# Ethanolamine phospholipids of brain-derived extracellular vesicles from human Alzheimer's disease frontal cortex

Vesicles released into brain tissue were isolated by sucrose density gradient from postmortem frontal cortex of Alzheimer's disease patients with APOE3/3 or APOE4/4 genotypes. APOE4 is the strongest common genetic risk factor for late-onset Alzheimer's disease, and apolipoprotein E carries lipids in the brain. Diacyl, ether and plasmalogen phosphatidylethanolamines were measured by shotgun lipidomics in negative ion mode.

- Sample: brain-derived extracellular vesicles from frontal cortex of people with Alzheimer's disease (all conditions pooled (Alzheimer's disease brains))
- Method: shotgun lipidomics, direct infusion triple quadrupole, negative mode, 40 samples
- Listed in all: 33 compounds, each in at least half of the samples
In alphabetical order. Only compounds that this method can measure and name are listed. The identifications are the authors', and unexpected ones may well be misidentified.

- PE 16:0/18:1
- PE 16:0/18:2 or PE 16:1/18:1
- PE 16:0/20:4 or PE 18:2/18:2
- PE 16:0/22:6
- PE 18:0/18:1 or PE 16:0/20:1
- PE 18:0/18:2 or PE 18:1/18:1 or PE 16:0/20:2
- PE 18:0/20:3 or PE 18:1/20:2 or PE 16:0/22:3
- PE 18:0/20:4 or PE 16:0/22:4
- PE 18:0/22:5 or PE 18:1/22:4
- PE 18:0/22:6 or PE 18:1/22:5
- PE 18:1/18:2 or PE 16:0/20:3
- PE 18:1/20:4 or PE 16:0/22:5
- PE 18:1/22:6
- PE 20:0/20:3 or PE 18:0/22:3
- PE 20:0/20:4 or PE 18:0/22:4
- PE O-18:0/18:1
- PE O-20:0/20:4 or PE P-18:0/22:3
- PE P-14:0/22:6
- PE P-16:0/20:3 or PE P-18:1/18:2
- PE P-16:0/20:4
- PE P-16:0/22:6 or PE 18:0/18:0 or PE P-18:2/20:4
- PE P-18:0/16:0 or PE P-16:0/18:0
- PE P-18:0/18:1 or PE P-16:0/20:1
- PE P-18:0/20:3
- PE P-18:0/20:4 or PE P-16:0/22:4 or PE P-18:1/20:3
- PE P-18:0/22:4 or PE P-20:0/20:4 or PE P-18:1/22:3
- PE P-18:0/22:5 or PE P-18:1/22:4
- PE P-18:0/22:6 or PE P-18:1/22:5 or PE 18:0/20:0
- PE P-18:1/16:0 or PE P-16:0/18:1
- PE P-18:1/18:1 or PE P-18:0/18:2 or PE P-16:0/20:2
- PE P-18:1/20:0
- PE P-18:1/20:4 or PE P-16:0/22:5
- PE P-20:1/18:1 or PE P-18:1/20:1

Many of the species are plasmalogens carrying arachidonic or docosahexaenoic acid, a combination characteristic of brain membranes. Several names list alternative chain combinations because they share the same mass.